# Apis mellifera 552645 Mesencephalic astrocyte-derived neurotrophic factor homolog

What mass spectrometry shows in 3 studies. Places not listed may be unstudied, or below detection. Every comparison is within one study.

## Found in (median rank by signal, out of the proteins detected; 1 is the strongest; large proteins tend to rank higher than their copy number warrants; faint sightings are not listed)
• sperm	no. 270 of 3400 (1 study)
• venom	no. 260 of 450 (1 study)
• whole body	no. 820 of 1700 (1 study)